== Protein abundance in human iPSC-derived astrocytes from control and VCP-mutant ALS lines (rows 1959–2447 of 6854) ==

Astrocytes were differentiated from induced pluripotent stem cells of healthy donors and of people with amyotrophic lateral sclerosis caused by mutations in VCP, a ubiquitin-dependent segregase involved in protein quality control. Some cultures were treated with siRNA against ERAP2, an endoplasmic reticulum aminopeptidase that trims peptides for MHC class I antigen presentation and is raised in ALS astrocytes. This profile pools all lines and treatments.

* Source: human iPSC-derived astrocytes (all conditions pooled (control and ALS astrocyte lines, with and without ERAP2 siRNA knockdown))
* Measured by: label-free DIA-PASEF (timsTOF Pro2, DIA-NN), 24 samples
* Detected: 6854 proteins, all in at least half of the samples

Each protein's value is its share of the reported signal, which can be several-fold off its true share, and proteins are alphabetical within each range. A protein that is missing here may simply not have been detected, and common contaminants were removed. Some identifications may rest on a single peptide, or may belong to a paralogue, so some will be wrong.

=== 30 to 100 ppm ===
* AARSD1 (Alanyl-tRNA editing protein Aarsd1)
* AASS (Alpha-aminoadipic semialdehyde synthase, mitochondrial)
* ABCF3 (ATP-binding cassette sub-family F member 3)
* ABHD14B (Putative protein-lysine deacylase ABHD14B)
* ACO1 (Cytoplasmic aconitate hydratase)
* ACSL3 (Fatty acid CoA ligase Acsl3)
* ACTG2 (Actin, gamma-enteric smooth muscle)
* ACTR3B (Actin-related protein 3B)
* ACY1 (Aminoacylase-1)
* ADK (Adenosine kinase)
* ADPRS (ADP-ribosylhydrolase ARH3)
* AGFG1 (Arf-GAP domain and FG repeat-containing protein 1)
* AGPS (Alkyldihydroxyacetonephosphate synthase, peroxisomal)
* AGTRAP (Type-1 angiotensin II receptor-associated protein)
* AIDA (Axin interactor, dorsalization-associated protein)
* AK4 (Adenylate kinase 4, mitochondrial)
* AK6 (Adenylate kinase isoenzyme 6)
* AKAP2
* ALDH1A1 (Aldehyde dehydrogenase 1A1)
* AP3D1 (AP-3 complex subunit delta-1)
* APOBEC3C (DNA dC->dU-editing enzyme APOBEC-3C)
* APOL2 (Apolipoprotein L2)
* ARF6 (ADP-ribosylation factor 6)
* ARL6IP1 (ADP-ribosylation factor-like protein 6-interacting protein 1)
* ARMC8 (Armadillo repeat-containing protein 8)
* ARPIN (Arpin)
* ASCC1 (Activating signal cointegrator 1 complex subunit 1)
* ASMTL (Probable bifunctional dTTP/UTP pyrophosphatase/methyltransferase protein)
* ASPH (Aspartyl/asparaginyl beta-hydroxylase)
* ATAD3A (ATPase family AAA domain-containing protein 3A)
* ATG3 (Ubiquitin-like-conjugating enzyme ATG3)
* ATG7 (Ubiquitin-like modifier-activating enzyme ATG7)
* ATOX1 (Copper transport protein ATOX1)
* ATP1A3 (Sodium/potassium-transporting ATPase subunit alpha-3)
* ATP6V1F (V-type proton ATPase subunit F)
* ATXN2 (Ataxin-2)
* BABAM1 (BRISC and BRCA1-A complex member 1)
* BAG2 (BAG family molecular chaperone regulator 2)
* BAG3 (BAG family molecular chaperone regulator 3)
* BAP18
* BCKDHA (2-oxoisovalerate dehydrogenase subunit alpha, mitochondrial)
* BIN1 (Myc box-dependent-interacting protein 1)
* BMP1 (Bone morphogenetic protein 1)
* BORCS5 (BLOC-1-related complex subunit 5)
* BSCL2 (Seipin)
* C20orf27
* CAB39 (Calcium-binding protein 39)
* CABP7 (Calcium-binding protein 7)
* CACNA1A (Voltage-dependent P/Q-type calcium channel subunit alpha-1A)
* CALB2 (Calretinin)
* CARHSP1 (Calcium-regulated heat-stable protein 1)
* CARMIL1 (F-actin-uncapping protein LRRC16A)
* CASK (Peripheral plasma membrane protein CASK)
* CASP6 (Caspase-6)
* CASP8 (Caspase-8)
* CAV1 (Caveolin-1)
* CBS (Cystathionine beta-synthase)
* CBX3 (Chromobox protein homolog 3)
* CC2D1A (Coiled-coil and C2 domain-containing protein 1A)
* CC2D2B (Protein CC2D2B)
* CCDC110 (Coiled-coil domain-containing protein 110)
* CCS (Copper chaperone for superoxide dismutase)
* CD2AP (CD2-associated protein)
* CD2BP2 (CD2 antigen cytoplasmic tail-binding protein 2)
* CDC42EP4 (Cdc42 effector protein 4)
* CDK5 (Cyclin-dependent kinase 5)
* CEMIP2 (Cell surface hyaluronidase CEMIP2)
* CENPV (Centromere protein V)
* CEP112 (Centrosomal protein of 112 kDa)
* CEP85L (Centrosomal protein of 85 kDa-like)
* CERS2 (Ceramide synthase 2)
* CGGBP1 (CGG triplet repeat-binding protein 1)
* CGNL1 (Cingulin-like protein 1)
* CHCHD3 (MICOS complex subunit MIC19)
* CHD4 (Chromodomain-helicase-DNA-binding protein 4)
* CHST11 (Carbohydrate sulfotransferase 11)
* CHTOP (Chromatin target of PRMT1 protein)
* CIAO1 (Probable cytosolic iron-sulfur protein assembly protein CIAO1)
* CLASP1 (CLIP-associating protein 1)
* CLCC1 (Chloride channel CLIC-like protein 1)
* CLN5 (Bis(monoacylglycero)phosphate synthase CLN5)
* CNRIP1 (CB1 cannabinoid receptor-interacting protein 1)
* CNTNAP1 (Contactin-associated protein 1)
* COASY (Bifunctional coenzyme A synthase)
* COG1 (Conserved oligomeric Golgi complex subunit 1)
* COG4 (Conserved oligomeric Golgi complex subunit 4)
* COL3A1 (Collagen alpha-1(III) chain)
* COL8A1 (Collagen alpha-1(VIII) chain)
* COMMD3 (COMM domain-containing protein 3)
* COPS6 (COP9 signalosome complex subunit 6)
* CORO7 (Coronin-7)
* COX7A2 (Cytochrome c oxidase subunit 7A2, mitochondrial)
* CPNE4 (Copine-4)
* CPOX (Oxygen-dependent coproporphyrinogen-III oxidase, mitochondrial)
* CPQ (Carboxypeptidase Q)
* CPSF7 (Cleavage and polyadenylation specificity factor subunit 7)
* CRB2 (Protein crumbs homolog 2)
* CRYZL1 (Quinone oxidoreductase-like protein 1)
* CSNK1A1 (Casein kinase I isoform alpha)
* CSPG4 (Chondroitin sulfate proteoglycan 4)
* CTPS1 (CTP synthase 1)
* CTPS2 (CTP synthase 2)
* CTSA (Lysosomal protective protein)
* CTSC (Dipeptidyl peptidase 1)
* CUL3 (Cullin-3)
* CUL5 (Cullin-5)
* DARS2 (Aspartate--tRNA ligase, mitochondrial)
* DDRGK1 (DDRGK domain-containing protein 1)
* DDX3Y (ATP-dependent RNA helicase DDX3Y)
* DDX4 (Probable ATP-dependent RNA helicase DDX4)
* DDX50 (ATP-dependent RNA helicase DDX50)
* DERL2 (Derlin-2)
* DHRS7B (Dehydrogenase/reductase SDR family member 7B)
* DHX36 (ATP-dependent DNA/RNA helicase DHX36)
* DIAPH1 (Protein diaphanous homolog 1)
* DIP2B (Disco-interacting protein 2 homolog B)
* DNAAF10 (Dynein axonemal assembly factor 10)
* DNAJA2 (DnaJ homolog subfamily A member 2)
* DNAJA3 (DnaJ homolog subfamily A member 3, mitochondrial)
* DNAJB11 (DnaJ homolog subfamily B member 11)
* DNAJC8 (DnaJ homolog subfamily C member 8)
* DNPEP (Aspartyl aminopeptidase)
* DOCK7 (Dedicator of cytokinesis protein 7)
* DTD1 (D-aminoacyl-tRNA deacylase 1)
* DYNLL1 (Dynein light chain 1, cytoplasmic)
* EDIL3 (EGF-like repeat and discoidin I-like domain-containing protein 3)
* EFHD1 (EF-hand domain-containing protein D1)
* EI24 (Etoposide-induced protein 2.4 homolog)
* EIF2AK2 (Interferon-induced, double-stranded RNA-activated protein kinase)
* EIF2B3 (Translation initiation factor eIF2B subunit gamma)
* EIF2B4 (Translation initiation factor eIF2B subunit delta)
* EIF3M (Eukaryotic translation initiation factor 3 subunit M)
* EIF5A (Eukaryotic translation initiation factor 5A-1)
* ELP3 (Elongator complex protein 3)
* EMC1 (ER membrane protein complex subunit 1)
* EMC2 (ER membrane protein complex subunit 2)
* EMC6 (ER membrane protein complex subunit 6)
* EMC8 (ER membrane protein complex subunit 8)
* ENOPH1 (Enolase-phosphatase E1)
* EPN1 (Epsin-1)
* EPS15L1 (Epidermal growth factor receptor substrate 15-like 1)
* ERAP1 (Endoplasmic reticulum aminopeptidase 1)
* ERLEC1 (Endoplasmic reticulum lectin 1)
* ERLIN1 (Erlin-1)
* ESYT2 (Extended synaptotagmin-2)
* EXOC4 (Exocyst complex component 4)
* EXOC7 (Exocyst complex component 7)
* FAF2 (FAS-associated factor 2)
* FAM120C (Constitutive coactivator of PPAR-gamma-like protein 2)
* FAM162A (Protein FAM162A)
* FARP1 (FERM, ARHGEF and pleckstrin domain-containing protein 1)
* FBLIM1 (Filamin-binding LIM protein 1)
* FHL3 (Four and a half LIM domains protein 3)
* FILIP1L (Filamin A-interacting protein 1-like)
* FKBP7 (Peptidyl-prolyl cis-trans isomerase FKBP7)
* FLII (Protein flightless-1 homolog)
* GALNS (N-acetylgalactosamine-6-sulfatase)
* GALNT17 (Polypeptide N-acetylgalactosaminyltransferase 17)
* GATAD2A (Transcriptional repressor p66-alpha)
* GBF1 (Golgi-specific brefeldin A-resistance guanine nucleotide exchange factor 1)
* GEMIN5 (Gem-associated protein 5)
* GGCT (Gamma-glutamylcyclotransferase)
* GIT2 (ARF GTPase-activating protein GIT2)
* GLA (Alpha-galactosidase A)
* GMPPA (Mannose-1-phosphate guanylyltransferase regulatory subunit alpha)
* GNA11 (Guanine nucleotide-binding protein subunit alpha-11)
* GNAQ (Guanine nucleotide-binding protein G(q) subunit alpha)
* GNB1 (Guanine nucleotide-binding protein G(I)/G(S)/G(T) subunit beta-1)
* GNL3 (Guanine nucleotide-binding protein-like 3)
* GOLGA2 (Golgin subfamily A member 2)
* GOPC (Golgi-associated PDZ and coiled-coil motif-containing protein)
* GORASP2 (Golgi reassembly-stacking protein 2)
* GPC6 (Glypican-6)
* GRSF1 (G-rich sequence factor 1)
* GSDME (Gasdermin-E)
* GSTA4 (Glutathione S-transferase A4)
* GSTM3 (Glutathione S-transferase Mu 3)
* GSTT1 (Glutathione S-transferase theta-1)
* GTF3C5 (General transcription factor 3C polypeptide 5)
* GUK1 (Guanylate kinase)
* GYG1 (Glycogenin-1)
* H1-4 (Histone H1.4)
* HAUS6 (HAUS augmin-like complex subunit 6)
* HDHD2 (Haloacid dehalogenase-like hydrolase domain-containing protein 2)
* HEBP2 (Heme-binding protein 2)
* HECTD1 (E3 ubiquitin-protein ligase HECTD1)
* HERC4 (Probable E3 ubiquitin-protein ligase HERC4)
* HIP1R (Huntingtin-interacting protein 1-related protein)
* HK2 (Hexokinase-2)
* HMGB2 (High mobility group protein B2)
* HNMT (Histamine N-methyltransferase)
* HS3ST4 (Heparan sulfate glucosamine 3-O-sulfotransferase 4)
* IAH1 (Isoamyl acetate-hydrolyzing esterase 1 homolog)
* IDE (Insulin-degrading enzyme)
* IDH3G (Isocitrate dehydrogenase [NAD] subunit gamma, mitochondrial)
* IGBP1 (Immunoglobulin-binding protein 1)
* IK (Protein Red)
* ILVBL (2-hydroxyacyl-CoA lyase 2)
* INF2 (Inverted formin-2)
* INPPL1 (Phosphatidylinositol 3,4,5-trisphosphate 5-phosphatase 2)
* INTS13 (Integrator complex subunit 13)
* IQGAP2 (Ras GTPase-activating-like protein IQGAP2)
* ISOC1 (Isochorismatase domain-containing protein 1)
* IST1 (IST1 homolog)
* JPT1 (Jupiter microtubule associated homolog 1)
* JUP (Junction plakoglobin)
* KIF13B (Kinesin-like protein KIF13B)
* KIF1A (Kinesin-like protein KIF1A)
* KIF3A (Kinesin-like protein KIF3A)
* KIF5C (Kinesin heavy chain isoform 5C)
* KLC2 (Kinesin light chain 2)
* KRT18 (Keratin, type I cytoskeletal 18)
* LARP7 (La-related protein 7)
* LBR (Delta(14)-sterol reductase LBR)
* LCLAT1 (Lysocardiolipin acyltransferase 1)
* LIMK1 (LIM domain kinase 1)
* LIPA (Lysosomal acid lipase/cholesteryl ester hydrolase)
* LIPG (Endothelial lipase)
* LPCAT2 (Lysophosphatidylcholine acyltransferase 2)
* LSM14B (Protein LSM14 homolog B)
* LSM6 (U6 snRNA-associated Sm-like protein LSm6)
* MAP1LC3A (Microtubule-associated protein 1 light chain 3 alpha)
* MAP3K4 (Mitogen-activated protein kinase kinase kinase 4)
* MAP4K4 (Mitogen-activated protein kinase kinase kinase kinase 4)
* MAPK15 (Mitogen-activated protein kinase 15)
* MAPKAPK2 (MAP kinase-activated protein kinase 2)
* MAPRE3 (Microtubule-associated protein RP/EB family member 3)
* MARCKSL1 (MARCKS-related protein)
* MDP1 (Magnesium-dependent phosphatase 1)
* METAP1 (Methionine aminopeptidase 1)
* METAP2 (Methionine aminopeptidase 2)
* MFAP1 (Microfibrillar-associated protein 1)
* MINPP1 (Multiple inositol polyphosphate phosphatase 1)
* MLLT11 (Protein AF1q)
* MORC3 (MORC family CW-type zinc finger protein 3)
* MOXD1 (DBH-like monooxygenase protein 1)
* MRPL13 (Large ribosomal subunit protein uL13m)
* MRPL19 (Large ribosomal subunit protein bL19m)
* MRPL21 (Large ribosomal subunit protein bL21m)
* MRPL37 (Large ribosomal subunit protein mL37)
* MRPL39 (Large ribosomal subunit protein mL39)
* MRPL45 (Large ribosomal subunit protein mL45)
* MRPS11 (Small ribosomal subunit protein uS11m)
* MRPS18A (Large ribosomal subunit protein mL66)
* MRPS2 (Small ribosomal subunit protein uS2m)
* MSH2 (DNA mismatch repair protein Msh2)
* MSI2 (RNA-binding protein Musashi homolog 2)
* MT-ATP6 (ATP synthase F(0) complex subunit a)
* MTHFD2 (Bifunctional methylenetetrahydrofolate dehydrogenase/cyclohydrolase, mitochondrial)
* MX2 (Interferon-induced GTP-binding protein Mx2)
* MYH16 (Putative uncharacterized protein MYH16)
* MYO5A (Unconventional myosin-Va)
* MYO6 (Unconventional myosin-VI)
* MYO9B (Unconventional myosin-IXb)
* NAA15 (N-alpha-acetyltransferase 15, NatA auxiliary subunit)
* NADK2 (NAD kinase 2, mitochondrial)
* NAT14 (Probable N-acetyltransferase 14)
* NAXD (ATP-dependent (S)-NAD(P)H-hydrate dehydratase)
* NBAS (NBAS subunit of NRZ tethering complex)
* NCDN (Neurochondrin)
* NCK1 (SH2/SH3 adapter protein NCK1)
* NCOA5 (Nuclear receptor coactivator 5)
* NDUFA10 (NADH dehydrogenase [ubiquinone] 1 alpha subcomplex subunit 10, mitochondrial)
* NDUFA12 (NADH dehydrogenase [ubiquinone] 1 alpha subcomplex subunit 12)
* NDUFA5 (NADH dehydrogenase [ubiquinone] 1 alpha subcomplex subunit 5)
* NDUFA8 (NADH dehydrogenase [ubiquinone] 1 alpha subcomplex subunit 8)
* NDUFAF2 (NADH dehydrogenase [ubiquinone] 1 alpha subcomplex assembly factor 2)
* NDUFB1 (NADH dehydrogenase [ubiquinone] 1 beta subcomplex subunit 1)
* NDUFB9 (NADH dehydrogenase [ubiquinone] 1 beta subcomplex subunit 9)
* NDUFS2 (NADH dehydrogenase [ubiquinone] iron-sulfur protein 2, mitochondrial)
* NDUFS5 (NADH dehydrogenase [ubiquinone] iron-sulfur protein 5)
* NDUFS6 (NADH dehydrogenase [ubiquinone] iron-sulfur protein 6, mitochondrial)
* NECAP1 (Adaptin ear-binding coat-associated protein 1)
* NECTIN2 (Nectin-2)
* NEDD4L (E3 ubiquitin-protein ligase NEDD4-like)
* NELFA (Negative elongation factor A)
* NEMF (Ribosome quality control complex subunit NEMF)
* NFKB2 (Nuclear factor NF-kappa-B p100 subunit)
* NLRP8 (NACHT, LRR and PYD domains-containing protein 8)
* NME3 (Nucleoside diphosphate kinase 3)
* NME7 (Nucleoside diphosphate kinase homolog 7)
* NOP2 (28S rRNA (cytosine(4447)-C(5))-methyltransferase)
* NPC1 (NPC intracellular cholesterol transporter 1)
* NPTN (Neuroplastin)
* NRAS (GTPase NRas)
* NRDC (Nardilysin)
* NRP2 (Neuropilin-2)
* NUDCD1 (NudC domain-containing protein 1)
* NUDT16 (U8 snoRNA-decapping enzyme)
* NUDT3 (Diphosphoinositol polyphosphate phosphohydrolase 1)
* NUFIP2 (FMR1-interacting protein NUFIP2)
* NUMA1 (Nuclear mitotic apparatus protein 1)
* NUMB (Protein numb homolog)
* NUMBL (Numb-like protein)
* NUP155 (Nuclear pore complex protein Nup155)
* NUP98 (Nuclear pore complex protein Nup98-Nup96)
* OSBPL9 (Oxysterol-binding protein-related protein 9)
* OSTC (Oligosaccharyltransferase complex subunit OSTC)
* PAF1 (RNA polymerase II-associated factor 1 homolog)
* PAIP1 (Polyadenylate-binding protein-interacting protein 1)
* PAK4 (Serine/threonine-protein kinase PAK 4)
* PALS2 (Protein PALS2)
* PAWR (PRKC apoptosis WT1 regulator protein)
* PC (Pyruvate carboxylase, mitochondrial)
* PCYOX1L (Prenylcysteine oxidase 1-like)
* PCYT2 (Ethanolamine-phosphate cytidylyltransferase)
* PDCD10 (Programmed cell death protein 10)
* PDCD4 (Programmed cell death protein 4)
* PDE12 (2',5'-phosphodiesterase 12)
* PDE6D (Retinal rod rhodopsin-sensitive cGMP 3',5'-cyclic phosphodiesterase subunit delta)
* PDP1 ([Pyruvate dehydrogenase [acetyl-transferring]]-phosphatase 1, mitochondrial)
* PDXDC1 (Pyridoxal-dependent decarboxylase domain-containing protein 1)
* PELP1 (Proline-, glutamic acid- and leucine-rich protein 1)
* PES1 (Pescadillo homolog)
* PEX11B (Peroxisomal membrane protein 11B)
* PEX5 (Peroxisomal targeting signal 1 receptor)
* PGK2 (Phosphoglycerate kinase 2)
* PITHD1 (PITH domain-containing protein 1)
* PITRM1 (Presequence protease, mitochondrial)
* PKN2 (Serine/threonine-protein kinase N2)
* PLAA (Phospholipase A-2-activating protein)
* PLEKHG2 (Pleckstrin homology domain-containing family G member 2)
* PLXNA1 (Plexin-A1)
* PMM2 (Phosphomannomutase 2)
* PNLIP (Pancreatic triacylglycerol lipase)
* PNPT1 (Polyribonucleotide nucleotidyltransferase 1, mitochondrial)
* POLDIP3 (Polymerase delta-interacting protein 3)
* POLR1D
* PPAT (Amidophosphoribosyltransferase)
* PPM1A (Protein phosphatase 1A)
* PPP2R5C (Serine/threonine-protein phosphatase 2A 56 kDa regulatory subunit gamma isoform)
* PPP4R2 (Serine/threonine-protein phosphatase 4 regulatory subunit 2)
* PPP5C (Serine/threonine-protein phosphatase 5)
* PPP6C (Serine/threonine-protein phosphatase 6 catalytic subunit)
* PRIM1 (DNA primase small subunit)
* PRKAG1 (5'-AMP-activated protein kinase subunit gamma-1)
* PRPF3 (U4/U6 small nuclear ribonucleoprotein Prp3)
* PRPS1 (Ribose-phosphate pyrophosphokinase 1)
* PRRC2C (Protein PRRC2C)
* PRTFDC1 (Phosphoribosyltransferase domain-containing protein 1)
* PSMG1 (Proteasome assembly chaperone 1)
* PTGFRN (Prostaglandin F2 receptor negative regulator)
* PTGR2 (Prostaglandin reductase 2)
* PTPN23 (Tyrosine-protein phosphatase non-receptor type 23)
* PTPRA (Receptor-type tyrosine-protein phosphatase alpha)
* PTTG1IP (Pituitary tumor-transforming gene 1 protein-interacting protein)
* PURA (Transcriptional activator protein Pur-alpha)
* PXDN (Peroxidasin homolog)
* PYCR2 (Pyrroline-5-carboxylate reductase 2)
* RAB4A (Ras-related protein Rab-4A)
* RABGAP1 (Rab GTPase-activating protein 1)
* RANBP2 (E3 SUMO-protein ligase RanBP2)
* RAPH1 (Ras-associated and pleckstrin homology domains-containing protein 1)
* RDH13 (Retinol dehydrogenase 13)
* REEP5 (Receptor expression-enhancing protein 5)
* RELA (Transcription factor p65)
* RETREG3 (Reticulophagy regulator 3)
* RFC5 (Replication factor C subunit 5)
* RFT1 (Man(5)GlcNAc(2)-PP-dolichol translocation protein RFT1)
* RMDN1 (Regulator of microtubule dynamics protein 1)
* RNF181 (E3 ubiquitin-protein ligase RNF181)
* ROCK1 (Rho-associated protein kinase 1)
* ROCK2 (Rho-associated protein kinase 2)
* RP2 (Protein XRP2)
* RPA2 (Replication protein A 32 kDa subunit)
* RPAP3 (RNA polymerase II-associated protein 3)
* RPL37A (Large ribosomal subunit protein eL43)
* RPRD1B (Regulation of nuclear pre-mRNA domain-containing protein 1B)
* RPS6KA3 (Ribosomal protein S6 kinase alpha-3)
* RRAS (Ras-related protein R-Ras)
* RRM1 (Ribonucleoside-diphosphate reductase large subunit)
* RRM2B (Ribonucleoside-diphosphate reductase subunit M2 B)
* RTN1 (Reticulon-1)
* RUBCN (Run domain Beclin-1-interacting and cysteine-rich domain-containing protein)
* S100A16 (Protein S100-A16)
* SACM1L (Phosphatidylinositol-3-phosphatase SAC1)
* SCD (Stearoyl-CoA desaturase)
* SDHA (Succinate dehydrogenase [ubiquinone] flavoprotein subunit, mitochondrial)
* SEC23B (Protein transport protein Sec23B)
* SEC24D (Protein transport protein Sec24D)
* SEC61A1 (Protein transport protein Sec61 subunit alpha isoform 1)
* SELENON (Selenoprotein N)
* SEMA3A (Semaphorin-3A)
* SEPHS1 (Selenide, water dikinase 1)
* SEPTIN3 (Neuronal-specific septin-3)
* SF3A2 (Splicing factor 3A subunit 2)
* SF3B6 (Splicing factor 3B subunit 6)
* SKIV2L
* SLC12A2 (Solute carrier family 12 member 2)
* SLC23A3 (Solute carrier family 23 member 3)
* SLC25A20 (Mitochondrial carnitine/acylcarnitine carrier protein)
* SLC35B2 (Adenosine 3'-phospho 5'-phosphosulfate transporter 1)
* SLC7A5 (Large neutral amino acids transporter small subunit 1)
* SMARCA1 (SWI/SNF-related matrix-associated actin-dependent regulator of chromatin subfamily A member 1)
* SMARCC1 (SWI/SNF complex subunit SMARCC1)
* SNIP1 (Smad nuclear-interacting protein 1)
* SNRPF (Small nuclear ribonucleoprotein F)
* SNTB2 (Beta-2-syntrophin)
* SNX4 (Sorting nexin-4)
* SNX9 (Sorting nexin-9)
* SORCS2 (VPS10 domain-containing receptor SorCS2)
* SOX9 (Transcription factor SOX-9)
* SPG21 (Maspardin)
* SPTA1 (Spectrin alpha chain, erythrocytic 1)
* SQSTM1 (Sequestosome-1)
* SRP19 (Signal recognition particle 19 kDa protein)
* SRSF11 (Serine/arginine-rich splicing factor 11)
* SRSF4 (Serine/arginine-rich splicing factor 4)
* ST13P4 (Putative protein FAM10A4)
* STAM (Signal transducing adapter molecule 1)
* STK10 (Serine/threonine-protein kinase 10)
* STOM (Stomatin)
* STRA6 (Receptor for retinol uptake STRA6)
* STRIP1 (Striatin-interacting protein 1)
* STRN (Striatin)
* STRN3 (Striatin-3)
* STX12 (Syntaxin-12)
* STX17 (Syntaxin-17)
* STX7 (Syntaxin-7)
* STXBP1 (Syntaxin-binding protein 1)
* STXBP3 (Syntaxin-binding protein 3)
* SUCLG1 (Succinate--CoA ligase [ADP/GDP-forming] subunit alpha, mitochondrial)
* SUN1 (SUN domain-containing protein 1)
* SUPT16H (FACT complex subunit SPT16)
* SYPL1 (Synaptophysin-like protein 1)
* TAB1 (TGF-beta-activated kinase 1 and MAP3K7-binding protein 1)
* TAX1BP3 (Tax1-binding protein 3)
* TBC1D9B (TBC1 domain family member 9B)
* TBL2 (Transducin beta-like protein 2)
* TENM3 (Teneurin-3)
* TFAM (Transcription factor A, mitochondrial)
* THUMPD3 (tRNA (guanine(6)-N(2))-methyltransferase THUMP3)
* TIGD5 (Tigger transposable element-derived protein 5)
* TIMM50 (Mitochondrial import inner membrane translocase subunit TIM50)
* TKFC (Triokinase/FMN cyclase)
* TMCO1 (Calcium load-activated calcium channel)
* TMED2 (Transmembrane emp24 domain-containing protein 2)
* TMEM106B (Transmembrane protein 106B)
* TMEM205 (Transmembrane protein 205)
* TMEM68 (DGAT1/2-independent enzyme synthesizing storage lipids)
* TMX2 (Thioredoxin-related transmembrane protein 2)
* TMX4 (Thioredoxin-related transmembrane protein 4)
* TOM1 (Target of Myb1 membrane trafficking protein)
* TP53RK (EKC/KEOPS complex subunit TP53RK)
* TPBG (Trophoblast glycoprotein)
* TPX2 (Targeting protein for Xklp2)
* TRAPPC10 (Trafficking protein particle complex subunit 10)
* TRAPPC8 (Trafficking protein particle complex subunit 8)
* TRIM22 (E3 ubiquitin-protein ligase TRIM22)
* TRIM46 (Tripartite motif-containing protein 46)
* TRMT5 (tRNA (guanine(37)-N(1))-methyltransferase)
* TRO (Trophinin)
* TSFM (Elongation factor Ts, mitochondrial)
* TSN (Translin)
* TSPAN3 (Tetraspanin-3)
* TTPAL (Alpha-tocopherol transfer protein-like)
* TXLNA (Alpha-taxilin)
* TYK2 (Non-receptor tyrosine-protein kinase TYK2)
* U2AF2 (Splicing factor U2AF 65 kDa subunit)
* UBE2V2 (Ubiquitin-conjugating enzyme E2 variant 2)
* UBQLN4 (Ubiquilin-4)
* UBTF (Nucleolar transcription factor 1)
* UBXN4 (UBX domain-containing protein 4)
* UFSP2 (Ufm1-specific protease 2)
* UQCRQ (Cytochrome b-c1 complex subunit 8)
* URM1 (Ubiquitin-related modifier 1)
* UROD (Uroporphyrinogen decarboxylase)
* USP39 (Ubiquitin carboxyl-terminal hydrolase 39)
* USP7 (Ubiquitin carboxyl-terminal hydrolase 7)
* VAMP3 (Vesicle-associated membrane protein 3)
* VPS11 (Vacuolar protein sorting-associated protein 11 homolog)
* VPS13C (Intermembrane lipid transfer protein VPS13C)
* VPS33A (Vacuolar protein sorting-associated protein 33A)
* VPS45 (Vacuolar protein sorting-associated protein 45)
* VTI1B (Vesicle transport through interaction with t-SNAREs homolog 1B)
* WASHC5 (WASH complex subunit 5)
* WDR18 (WD repeat-containing protein 18)
* WDR82 (WD repeat-containing protein 82)
* WIPF2 (WAS/WASL-interacting protein family member 2)
* WNK1 (Serine/threonine-protein kinase WNK1)
* XAF1 (XIAP-associated factor 1)
* XPO7 (Exportin-7)
* XPOT (Exportin-T)
* YBX3 (Y-box-binding protein 3)
* ZAP70 (Tyrosine-protein kinase ZAP-70)
* ZC2HC1A (Zinc finger C2HC domain-containing protein 1A)
* ZFR (Zinc finger RNA-binding protein)
* ZNF207 (BUB3-interacting and GLEBS motif-containing protein ZNF207)
* ZNF512 (Zinc finger protein 512)